**Ovis aries Hydroxylysine kinase (JEQ12_007832) [A0A835ZYP2]**

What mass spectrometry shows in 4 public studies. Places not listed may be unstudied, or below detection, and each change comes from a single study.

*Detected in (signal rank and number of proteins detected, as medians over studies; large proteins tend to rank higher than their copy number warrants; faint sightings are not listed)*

liver; rank 520 of 4800 (1 study)
lymphatic muscle cells; rank 240 of 770 (1 study)
sperm; rank 270 of 580 (1 study)

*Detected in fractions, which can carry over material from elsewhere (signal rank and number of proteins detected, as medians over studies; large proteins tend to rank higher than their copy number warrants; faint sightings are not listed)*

amniotic epithelial cells, microvesicle-depleted culture medium; rank 310 of 2100 (1 study)
amniotic epithelial cells, culture medium; rank 500 of 2400 (1 study)